# Trypanosoma cruzi TCDM_01843 Lanosterol synthase

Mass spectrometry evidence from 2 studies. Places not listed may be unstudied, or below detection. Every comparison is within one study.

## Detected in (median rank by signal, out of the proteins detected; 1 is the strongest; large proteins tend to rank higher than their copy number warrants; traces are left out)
  cultured cells — #1400 of 3400 (2 studies, 830 to 2000)
  cultured cells (Trypanosoma cruzi with Rattus norvegicus) — #1400 of 3100 (1 study)

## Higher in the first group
  amastigotes vs epimastigotes — Trypanosoma cruzi Sylvio X10 amastigotes purified from infected H9-C2 cardiomyocyte cultures vs Trypanosoma cruzi Sylvio X10 epimastigotes from axenic culture — 1.6-fold (n=4)
  cell-derived trypomastigotes vs epimastigotes — Trypanosoma cruzi Sylvio X10 cell culture-derived trypomastigotes from infected H9-C2 cardiomyocyte cultures vs Trypanosoma cruzi Sylvio X10 epimastigotes from axenic culture — 1.6-fold (n=4)